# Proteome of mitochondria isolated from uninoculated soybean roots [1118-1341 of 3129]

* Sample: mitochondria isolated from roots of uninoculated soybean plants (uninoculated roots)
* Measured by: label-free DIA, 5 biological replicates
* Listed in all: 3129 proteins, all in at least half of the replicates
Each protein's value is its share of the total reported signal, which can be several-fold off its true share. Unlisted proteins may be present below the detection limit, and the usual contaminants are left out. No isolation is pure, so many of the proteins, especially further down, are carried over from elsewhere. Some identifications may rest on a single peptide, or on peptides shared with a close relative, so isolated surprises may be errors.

symbol	description	organism	amount (ppm)	detected in	usual location
NUCL2	Nucleolin 2	Arabidopsis thaliana	40	5/5	nucleus and nucleolus
UGT80A2	Sterol 3-beta-glucosyltransferase UGT80A2	Arabidopsis thaliana	40	5/5	
ABCI17	ABC transporter I family member 17	Arabidopsis thaliana	40	5/5	
ASA2	Anthranilate synthase alpha subunit 2, chloroplastic	Arabidopsis thaliana	40	5/5	plastid and chloroplast
MIRO2	Mitochondrial Rho GTPase 2	Arabidopsis thaliana	40	5/5	mitochondrion
GLX1	Lactoylglutathione lyase GLX1	Arabidopsis thaliana	40	5/5	
VLN3	Villin-3	Arabidopsis thaliana	39	5/5	cytoplasm and cytoskeleton
At3g07680	Transmembrane emp24 domain-containing protein p24beta2	Arabidopsis thaliana	39	5/5	Golgi
BGLU44	Beta-glucosidase 44	Arabidopsis thaliana	39	5/5	secreted
UAM3	UDP-arabinopyranose mutase 3	Oryza sativa	39	5/5	Golgi
At1g50180	Putative disease resistance protein At1g50180	Arabidopsis thaliana	39	5/5	
SMT1	Cycloartenol-C-24-methyltransferase	Arabidopsis thaliana	39	5/5	
TUFA	Elongation factor Tu, chloroplastic	Glycine max	39	5/5	plastid and chloroplast
rpl22	Large ribosomal subunit protein uL22c	Trieres chinensis	39	5/5	plastid and chloroplast
NUDT19	Nudix hydrolase 19, chloroplastic	Arabidopsis thaliana	39	5/5	plastid and chloroplast
ABCI1	ABC transporter I family member 1	Arabidopsis thaliana	39	5/5	membrane
AMC4	Metacaspase-4	Arabidopsis thaliana	39	5/5	cytoplasm and cytosol
LSM3B	Sm-like protein LSM3B	Arabidopsis thaliana	39	5/5	cytoplasm and nucleus
LAC7	Laccase-7	Arabidopsis thaliana	39	5/5	secreted and extracellular space
L2HGDH	L-2-hydroxyglutarate dehydrogenase, mitochondrial	Arabidopsis thaliana	39	5/5	mitochondrion
DHNAT1	1,4-dihydroxy-2-naphthoyl-CoA thioesterase 1	Arabidopsis thaliana	39	5/5	peroxisome
At3g49470	Nascent polypeptide-associated complex subunit alpha-like protein 2	Arabidopsis thaliana	39	5/5	
METE	5-methyltetrahydropteroyltriglutamate--homocysteine methyltransferase	Catharanthus roseus	39	5/5	cytoplasm
UBP1A	Oligouridylate-binding protein 1A	Arabidopsis thaliana	39	5/5	nucleus
ALY4	THO complex subunit 4D	Arabidopsis thaliana	39	5/5	nucleus and nucleoplasm
At3g45770	Enoyl-[acyl-carrier-protein] reductase, mitochondrial	Arabidopsis thaliana	39	5/5	mitochondrion
SYP22	Syntaxin-22	Arabidopsis thaliana	39	5/5	prevacuolar compartment membrane and vacuole
ALDH2C4	Aldehyde dehydrogenase family 2 member C4	Arabidopsis thaliana	39	5/5	cytoplasm and cytosol
Q9MT28	Threonine synthase, chloroplastic	Solanum tuberosum	39	5/5	plastid and chloroplast
OVA2	Isoleucine--tRNA ligase, chloroplastic/mitochondrial	Arabidopsis thaliana	39	5/5	plastid and chloroplast
RANGAP2	RAN GTPase-activating protein 2	Arabidopsis thaliana	39	5/5	cytoplasm and nucleus
At3g12800	Peroxisomal 2,4-dienoyl-CoA reductase [(3E)-enoyl-CoA-producing]	Arabidopsis thaliana	39	5/5	peroxisome
LOX3.1	Linoleate 13S-lipoxygenase 3-1, chloroplastic	Solanum tuberosum	38	5/5	plastid and chloroplast
RH35	DEAD-box ATP-dependent RNA helicase 35	Arabidopsis thaliana	38	5/5	
NPSN13	Novel plant SNARE 13	Arabidopsis thaliana	38	5/5	membrane
EXT2	Extensin-2	Arabidopsis thaliana	38	5/5	secreted and primary cell wall
At1g72960	Protein ROOT HAIR DEFECTIVE 3 homolog 1	Arabidopsis thaliana	38	5/5	endoplasmic reticulum
SNAT1	Serotonin N-acetyltransferase 1, chloroplastic	Oryza sativa	38	5/5	plastid and chloroplast
DRP2A	Dynamin-2A	Arabidopsis thaliana	38	5/5	cytoplasm and cytosol
clpP	ATP-dependent Clp protease proteolytic subunit	Glycine max	38	5/5	plastid and chloroplast
HISN1B	ATP phosphoribosyltransferase 2, chloroplastic	Arabidopsis thaliana	38	5/5	plastid and chloroplast
DRG3	Developmentally-regulated G-protein 3	Arabidopsis thaliana	38	5/5	
RABA5B	Ras-related protein RABA5b	Arabidopsis thaliana	38	5/5	cell membrane
NCS1	Purine-uracil permease NCS1	Arabidopsis thaliana	38	5/5	plastid and chloroplast
AGD5	ADP-ribosylation factor GTPase-activating protein AGD5	Arabidopsis thaliana	38	5/5	Golgi and endosome
XI-K	Myosin-17	Arabidopsis thaliana	38	5/5	cytoplasm
RAD23C	Ubiquitin receptor RAD23c	Arabidopsis thaliana	38	5/5	nucleus and cytoplasm
SBT1.6	Subtilisin-like protease SBT1.6	Arabidopsis thaliana	38	5/5	
ILA	Protein ILITYHIA	Arabidopsis thaliana	38	5/5	
DIT1	Dicarboxylate transporter 1, chloroplastic	Spinacia oleracea	38	5/5	plastid and chloroplast
ACA8	Calcium-transporting ATPase 8, plasma membrane-type	Arabidopsis thaliana	38	5/5	cell membrane
GGPS	Geranylgeranyl pyrophosphate synthase, chloroplastic	Hevea brasiliensis	38	5/5	plastid and chloroplast
XTH1	Xyloglucan endotransglucosylase/hydrolase 1	Glycine max	38	5/5	secreted and cell wall
At1g34750	Probable protein phosphatase 2C 10	Arabidopsis thaliana	38	3/5	
FH5	Formin-like protein 5	Oryza sativa	38	5/5	
EMB2261	Pentatricopeptide repeat-containing protein At3g49170, chloroplastic	Arabidopsis thaliana	37	4/5	plastid and chloroplast
SDR3c	Short-chain dehydrogenase reductase 3c	Arabidopsis thaliana	37	5/5	
MPA1	Puromycin-sensitive aminopeptidase	Arabidopsis thaliana	37	5/5	
OVA6	Proline--tRNA ligase, chloroplastic/mitochondrial	Arabidopsis thaliana	37	5/5	plastid and chloroplast
RER1	Protein RETICULATA-RELATED 1, chloroplastic	Arabidopsis thaliana	37	5/5	plastid and chloroplast
PLDBETA1	Phospholipase D beta 1	Arabidopsis thaliana	37	5/5	cytoplasm and membrane
SUV3	DExH-box ATP-dependent RNA helicase DExH16, mitochondrial	Arabidopsis thaliana	37	5/5	nucleus and mitochondrion
NDPK2	Nucleoside diphosphate kinase 2, chloroplastic	Pisum sativum	37	5/5	plastid and chloroplast
PUB44	U-box domain-containing protein 44	Arabidopsis thaliana	37	5/5	
SSL10	Protein STRICTOSIDINE SYNTHASE-LIKE 10	Arabidopsis thaliana	37	5/5	vacuole
ACA1	Calcium-transporting ATPase 1	Arabidopsis thaliana	37	5/5	plastid and chloroplast
AMT3-1	Ammonium transporter 3 member 1	Oryza sativa	37	5/5	membrane
TGD2	Protein TRIGALACTOSYLDIACYLGLYCEROL 2, chloroplastic	Arabidopsis thaliana	37	5/5	plastid and chloroplast
At4g28010	Pentatricopeptide repeat-containing protein At4g28010	Arabidopsis thaliana	37	5/5	
At1g16860	Uncharacterized membrane protein At1g16860	Arabidopsis thaliana	37	5/5	membrane
Os09g0520200	Probable 1-acylglycerol-3-phosphate O-acyltransferase	Oryza sativa	37	5/5	cytoplasm
PSL5	Probable glucan 1,3-alpha-glucosidase	Arabidopsis thaliana	37	5/5	endoplasmic reticulum
AGO1	Protein argonaute 1	Arabidopsis thaliana	37	5/5	cytoplasm
4CLL7	4-coumarate--CoA ligase-like 7	Arabidopsis thaliana	37	5/5	peroxisome
At1g48930	Endoglucanase 5	Arabidopsis thaliana	37	5/5	secreted
DSK2B	Ubiquitin domain-containing protein DSK2b	Arabidopsis thaliana	37	5/5	nucleus and cytoplasm
At4g21705	Pentatricopeptide repeat-containing protein At4g21705, mitochondrial	Arabidopsis thaliana	37	5/5	mitochondrion
ALN	Allantoinase	Arabidopsis thaliana	37	5/5	
PGIP2	Polygalacturonase inhibitor 2	Phaseolus vulgaris	37	5/5	secreted and cell wall
At5g64030	Probable methyltransferase PMT26	Arabidopsis thaliana	37	5/5	Golgi
LAC3	Laccase-3	Arabidopsis thaliana	37	5/5	secreted and extracellular space
At1g17350	Probable complex I intermediate-associated protein 30	Arabidopsis thaliana	37	5/5	mitochondrion
RPS23	Small ribosomal subunit protein uS12	Euphorbia esula	37	5/5	
ATXR4	Histone-lysine N-methyltransferase ATXR4	Arabidopsis thaliana	36	5/5	nucleus
P46258	Actin-3	Pisum sativum	36	5/5	cytoplasm and cytoskeleton
At4g10320	Isoleucine--tRNA ligase, cytoplasmic	Arabidopsis thaliana	36	5/5	cytoplasm and cytosol
PSD1	Phosphatidylserine decarboxylase proenzyme 1, mitochondrial	Arabidopsis thaliana	36	5/5	mitochondrion
OVA4	Tryptophan--tRNA ligase, chloroplastic/mitochondrial	Arabidopsis thaliana	36	5/5	plastid and chloroplast
TIF3F1	Eukaryotic translation initiation factor 3 subunit F	Arabidopsis thaliana	36	5/5	cytoplasm
RHO1	Rac-like GTP-binding protein RHO1	Beta vulgaris	36	5/5	cytoplasm and membrane
P29102	3-isopropylmalate dehydrogenase, chloroplastic	Brassica napus	36	5/5	plastid and chloroplast
CRK26	Cysteine-rich receptor-like protein kinase 26	Arabidopsis thaliana	36	5/5	membrane
TIC56	Protein TIC 56, chloroplastic	Arabidopsis thaliana	36	5/5	plastid and chloroplast
PTAC14	Protein PLASTID TRANSCRIPTIONALLY ACTIVE 14	Arabidopsis thaliana	36	5/5	plastid and chloroplast
AAE2	Isovalerate--CoA ligase AAE2	Arabidopsis thaliana	36	5/5	
At1g08160	Uncharacterized protein At1g08160	Arabidopsis thaliana	36	5/5	membrane
APF2	Aspartyl protease family protein 2	Arabidopsis thaliana	36	5/5	
MAP65-3	65-kDa microtubule-associated protein 3	Arabidopsis thaliana	36	5/5	nucleus and cytoplasm
ILL4	IAA-amino acid hydrolase ILR1-like 4	Arabidopsis thaliana	36	5/5	endoplasmic reticulum
At5g01750	Protein LURP-one-related 15	Arabidopsis thaliana	36	5/5	
MOS14	Transportin MOS14	Arabidopsis thaliana	36	5/5	nucleus
ASR2	Abscisic stress-ripening protein 2	Solanum lycopersicum	35	5/5	
RZ1A	Glycine-rich RNA-binding protein RZ1A	Arabidopsis thaliana	35	5/5	nucleus and cytoplasm
At2g45070	Protein transport protein Sec61 subunit beta	Arabidopsis thaliana	35	5/5	endoplasmic reticulum
TUBA3	Tubulin alpha-3 chain	Hordeum vulgare	35	5/5	cytoplasm and cytoskeleton
OVA1	Methionine--tRNA ligase, chloroplastic/mitochondrial	Arabidopsis thaliana	35	5/5	plastid and chloroplast
REIL1	Cytoplasmic 60S subunit biogenesis factor REI1 homolog 1	Arabidopsis thaliana	35	5/5	cytoplasm
PAT1	Anthranilate phosphoribosyltransferase, chloroplastic	Arabidopsis thaliana	35	5/5	plastid and chloroplast
VCS	Enhancer of mRNA-decapping protein 4	Arabidopsis thaliana	35	5/5	cytoplasm and p-body
ISU1	Iron-sulfur cluster assembly protein 1	Arabidopsis thaliana	35	5/5	mitochondrion and cytoplasm
At1g67620	Protein Iojap-related, mitochondrial	Arabidopsis thaliana	35	5/5	mitochondrion
HRGPNT3	Extensin	Nicotiana tabacum	35	5/5	secreted and primary cell wall
Os01g0962400	Ubiquitin-fold modifier 1	Oryza sativa	35	5/5	
At1g03900	Uncharacterized protein At1g03900	Arabidopsis thaliana	35	5/5	
GWD3	Phosphoglucan, water dikinase, chloroplastic	Arabidopsis thaliana	35	5/5	plastid and chloroplast
TIF3H1	Eukaryotic translation initiation factor 3 subunit H	Arabidopsis thaliana	35	5/5	cytoplasm
Q41350	Osmotin-like protein	Solanum lycopersicum	35	5/5	secreted and cell wall
At3g03305	Putative metallophosphoesterase At3g03305	Arabidopsis thaliana	35	5/5	membrane
CYP82A1	Cytochrome P450 82A1	Pisum sativum	35	5/5	membrane
RNP1	Heterogeneous nuclear ribonucleoprotein 1	Arabidopsis thaliana	35	5/5	nucleus and cytoplasm
Os04g0620700	Nucleolin 2	Oryza sativa	35	5/5	nucleus and nucleolus
DAAT	D-amino-acid transaminase, chloroplastic	Arabidopsis thaliana	34	5/5	plastid and chloroplast
At1g18440	Peptidyl-tRNA hydrolase, chloroplastic	Arabidopsis thaliana	34	5/5	plastid and chloroplast
EPSIN2	Clathrin interactor EPSIN 2	Arabidopsis thaliana	34	5/5	Golgi and cytoplasmic vesicle
PGDH2	D-3-phosphoglycerate dehydrogenase 2, chloroplastic	Arabidopsis thaliana	34	5/5	plastid and chloroplast
FIB2	rRNA 2'-O-methyltransferase fibrillarin 2	Arabidopsis thaliana	34	5/5	nucleus and nucleolus
P46266	14-3-3-like protein	Pisum sativum	34	5/5	
RBCS	Ribulose bisphosphate carboxylase small subunit, chloroplastic	Marchantia paleacea	34	5/5	plastid and chloroplast
ASP	21 kDa seed protein	Theobroma cacao	34	5/5	
MFL1	Protein MITOFERRINLIKE 1, chloroplastic	Arabidopsis thaliana	34	5/5	plastid and chloroplast
CPN10-1	10 kDa chaperonin 1, chloroplastic	Arabidopsis thaliana	34	5/5	plastid and chloroplast
PLDDELTA	Phospholipase D delta	Arabidopsis thaliana	34	5/5	cell membrane
SRG1	Protein SRG1	Arabidopsis thaliana	34	5/5	
SEC221	25.3 kDa vesicle transport protein SEC22-1	Arabidopsis thaliana	34	5/5	Golgi and endoplasmic reticulum
P26204	Non-cyanogenic beta-glucosidase	Trifolium repens	34	5/5	
GLXI	Lactoylglutathione lyase	Glycine max	34	5/5	
SCPL27	Serine carboxypeptidase-like 27	Arabidopsis thaliana	34	5/5	secreted
NAA10	N-terminal acetyltransferase A complex catalytic subunit NAA10	Arabidopsis thaliana	34	5/5	
DAPB2	4-hydroxy-tetrahydrodipicolinate reductase 2, chloroplastic	Arabidopsis thaliana	34	5/5	plastid and chloroplast
PER55	Peroxidase 55	Arabidopsis thaliana	34	5/5	secreted
ECI2	Enoyl-CoA delta isomerase 2, peroxisomal	Arabidopsis thaliana	34	5/5	peroxisome
VHA-c''1	V-type proton ATPase subunit c''1	Arabidopsis thaliana	34	5/5	endoplasmic reticulum and Golgi
GGT1	Glutathione hydrolase 1	Arabidopsis thaliana	34	5/5	secreted and extracellular space
FAAH	Fatty acid amide hydrolase	Arabidopsis thaliana	34	5/5	endoplasmic reticulum and cell membrane
At5g39840	DExH-box ATP-dependent RNA helicase DExH18, mitochondrial	Arabidopsis thaliana	33	5/5	nucleus and mitochondrion
SOQ1	Protein SUPPRESSOR OF QUENCHING 1, chloroplastic	Arabidopsis thaliana	33	5/5	plastid and chloroplast
FTSZ2-1	Cell division protein FtsZ homolog 2-1, chloroplastic	Arabidopsis thaliana	33	5/5	plastid and chloroplast
HMGIY2	HMG-Y-related protein A	Zea mays	33	5/5	nucleus and nucleolus
SLY1	SEC1 family transport protein SLY1	Arabidopsis thaliana	33	5/5	
At3g11320	Probable sugar phosphate/phosphate translocator At3g11320	Arabidopsis thaliana	33	5/5	membrane
PCK1	Phosphoenolpyruvate carboxykinase (ATP) 1	Arabidopsis thaliana	33	5/5	cytoplasm
ENO3	Cytosolic enolase 3	Arabidopsis thaliana	33	5/5	cytoplasm and nucleus
RPS1	Small ribosomal subunit protein bS1c	Spinacia oleracea	33	5/5	plastid and chloroplast
AGPP	Glucose-1-phosphate adenylyltransferase small subunit 2, chloroplastic	Vicia faba	33	5/5	plastid and chloroplast
RPL23A	Large ribosomal subunit protein uL14x/uL14z/uL14y	Arabidopsis thaliana	33	5/5	
P32296	Delta-1-pyrroline-5-carboxylate synthase	Vigna aconitifolia	33	5/5	
LLR18B	Protein LlR18B	Lupinus luteus	33	5/5	cytoplasm and cytosol
IPI2	Isopentenyl-diphosphate Delta-isomerase II	Camptotheca acuminata	33	5/5	
ABCB4	ABC transporter B family member 4	Arabidopsis thaliana	33	5/5	cell membrane
RPL5	Large ribosomal subunit protein uL5c	Arabidopsis thaliana	33	3/5	plastid and chloroplast
AP1M2	AP-1 complex subunit mu-2	Arabidopsis thaliana	33	5/5	Golgi and early endosome membrane
ACCB-1	Biotin carboxyl carrier protein of acetyl-CoA carboxylase, chloroplastic	Glycine max	33	5/5	plastid and chloroplast
PYL2	Abscisic acid receptor PYL2	Arabidopsis thaliana	33	5/5	cytoplasm and nucleus
FMT	Clustered mitochondria protein	Arabidopsis thaliana	33	5/5	cytoplasm
RBOHE	Respiratory burst oxidase homolog protein E	Arabidopsis thaliana	33	5/5	membrane
rpl20	Large ribosomal subunit protein bL20c	Chlorella vulgaris	33	5/5	plastid and chloroplast
HRD1A	ERAD-associated E3 ubiquitin-protein ligase HRD1A	Arabidopsis thaliana	33	5/5	endoplasmic reticulum
EXPA11	Expansin-A11	Arabidopsis thaliana	33	5/5	secreted and cell wall
ALS3	Protein ALUMINUM SENSITIVE 3	Arabidopsis thaliana	33	5/5	cell membrane
At4g22670	FAM10 family protein At4g22670	Arabidopsis thaliana	33	5/5	
CYSEP	Vignain	Ricinus communis	33	5/5	cytoplasmic vesicle
TIM9	Mitochondrial import inner membrane translocase subunit Tim9	Mesembryanthemum crystallinum	33	5/5	mitochondrion
MTERF5	Transcription termination factor MTERF5, chloroplastic	Arabidopsis thaliana	33	5/5	plastid and chloroplast
REC2	Protein REDUCED CHLOROPLAST COVERAGE 2	Arabidopsis thaliana	33	5/5	nucleus and cytoplasm
IMK2	Probably inactive leucine-rich repeat receptor-like protein kinase IMK2	Arabidopsis thaliana	33	4/5	cell membrane
NAA15	N-terminal acetyltransferase A complex auxiliary subunit NAA15	Arabidopsis thaliana	33	5/5	
UBP12	Ubiquitin C-terminal hydrolase 12	Arabidopsis thaliana	33	5/5	
ARP1	Probable RNA-binding protein ARP1	Arabidopsis thaliana	33	5/5	nucleus
FIPS5	FIP1[V]-like protein	Arabidopsis thaliana	32	5/5	nucleus
ADK2	Adenosine kinase 2	Arabidopsis thaliana	32	5/5	cytoplasm
GSTU9	Glutathione S-transferase U9	Arabidopsis thaliana	32	5/5	cytoplasm and cytosol
CCMC	Putative cytochrome c biosynthesis ccmC-like mitochondrial protein	Arabidopsis thaliana	32	5/5	mitochondrion
THIC	Phosphomethylpyrimidine synthase, chloroplastic	Arabidopsis thaliana	32	5/5	plastid and chloroplast
RBP45	Polyadenylate-binding protein RBP45	Nicotiana plumbaginifolia	32	5/5	nucleus
PPI1	Proton pump-interactor 1	Arabidopsis thaliana	32	5/5	cell membrane and endoplasmic reticulum
CSLA2	Glucomannan 4-beta-mannosyltransferase 2	Arabidopsis thaliana	32	5/5	Golgi
GLYR2	Glyoxylate/succinic semialdehyde reductase 2, chloroplastic	Arabidopsis thaliana	32	5/5	plastid and chloroplast
NPF1.2	Protein NRT1/ PTR FAMILY 1.2	Arabidopsis thaliana	32	5/5	cell membrane
PHT1-4	Inorganic phosphate transporter 1-4	Arabidopsis thaliana	32	5/5	cell membrane
HIPP39	Heavy metal-associated isoprenylated plant protein 39	Arabidopsis thaliana	32	5/5	
NMAT2	Nuclear intron maturase 2, mitochondrial	Arabidopsis thaliana	32	5/5	mitochondrion
CLPR3	ATP-dependent Clp protease proteolytic subunit-related protein 3, chloroplastic	Arabidopsis thaliana	32	5/5	plastid and chloroplast
ARG2	Indole-3-acetic acid-induced protein ARG2	Vigna radiata	32	5/5	
FH20	Formin-like protein 20	Arabidopsis thaliana	32	5/5	
NDT1	Nicotinamide adenine dinucleotide transporter 1, chloroplastic	Arabidopsis thaliana	32	5/5	plastid and chloroplast
SDH	Sorbitol dehydrogenase	Arabidopsis thaliana	32	5/5	mitochondrion and cell membrane
SAC7	Phosphoinositide phosphatase SAC7	Arabidopsis thaliana	32	5/5	endoplasmic reticulum and cytoplasmic vesicle membrane
At2g25430	Putative clathrin assembly protein At2g25430	Arabidopsis thaliana	32	5/5	membrane and clathrin-coated pit
At1g78690	N-acylphosphatidylethanolamine synthase	Arabidopsis thaliana	32	5/5	cell membrane
Os03g0815200	Probable methylenetetrahydrofolate reductase (NADH)	Oryza sativa	32	5/5	
At4g36180	Probable LRR receptor-like serine/threonine-protein kinase At4g36180	Arabidopsis thaliana	32	5/5	cell membrane
PAG1	Proteasome subunit alpha type-3	Spinacia oleracea	32	5/5	cytoplasm and nucleus
DHS2	Phospho-2-dehydro-3-deoxyheptonate aldolase 2, chloroplastic	Arabidopsis thaliana	32	5/5	plastid and chloroplast
PUR5	Phosphoribosylformylglycinamidine cyclo-ligase, chloroplastic/mitochondrial	Vigna unguiculata	32	5/5	plastid and chloroplast
CYP51G1	Sterol 14-demethylase	Arabidopsis thaliana	32	5/5	membrane
At2g18540	Vicilin-like seed storage protein At2g18540	Arabidopsis thaliana	32	5/5	
IQM3	IQ domain-containing protein IQM3	Arabidopsis thaliana	32	5/5	cytoplasm and nucleus
RRF	Ribosome-recycling factor, chloroplastic	Daucus carota	32	5/5	plastid and chloroplast
WIN2	Probable protein phosphatase 2C 59	Arabidopsis thaliana	32	3/5	
UGGT	UDP-glucose:glycoprotein glucosyltransferase	Arabidopsis thaliana	31	5/5	endoplasmic reticulum
AKR4C9	NADPH-dependent aldo-keto reductase, chloroplastic	Arabidopsis thaliana	31	5/5	plastid and chloroplast
OSCA1.2	Hyperosmolality-gated Ca2+ permeable channel 1.2	Arabidopsis thaliana	31	4/5	membrane
TTM3	Triphosphate tunnel metalloenzyme 3	Arabidopsis thaliana	31	5/5	nucleus
UEV1D	Ubiquitin-conjugating enzyme E2 variant 1D	Arabidopsis thaliana	31	5/5	
PAE8	Pectin acetylesterase 8	Arabidopsis thaliana	31	5/5	secreted and cell wall
LPD2	Dihydrolipoyl dehydrogenase 2, chloroplastic	Arabidopsis thaliana	31	5/5	plastid and chloroplast
moeB	Probable molybdopterin-synthase adenylyltransferase	Porphyra purpurea	31	5/5	plastid and chloroplast
SR45	Serine/arginine-rich splicing factor SR45	Arabidopsis thaliana	31	5/5	nucleus and nucleoplasm
TIM8	Mitochondrial import inner membrane translocase subunit TIM8	Arabidopsis thaliana	31	5/5	mitochondrion
PCO3	Plant cysteine oxidase 3	Arabidopsis thaliana	31	5/5	nucleus and cytoplasm
P26690	NAD(P)H-dependent 6'-deoxychalcone synthase	Glycine max	31	5/5	
WAKL20	Wall-associated receptor kinase-like 20	Arabidopsis thaliana	31	5/5	membrane
AGO5	Protein argonaute 5	Arabidopsis thaliana	31	5/5	
At3g52640/At3g52650	Nicastrin	Arabidopsis thaliana	31	5/5	membrane